## CDC48 Flagellar associated protein in Chlamydomonas reinhardtii [A8HW56]

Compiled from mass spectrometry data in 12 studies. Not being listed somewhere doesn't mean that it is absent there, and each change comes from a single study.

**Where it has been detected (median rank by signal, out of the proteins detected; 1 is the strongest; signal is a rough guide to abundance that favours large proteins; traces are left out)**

  cultured cells	no. 300 of 1900 (10 studies, middle half 210 to 390)

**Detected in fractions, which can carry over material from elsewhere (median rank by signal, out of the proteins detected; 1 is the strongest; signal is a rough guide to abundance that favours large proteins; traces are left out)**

  flagella, membrane and matrix	no. 47 of 560 (1 study)
  cultured cells, extracellular vesicles	no. 340 of 1400 (1 study)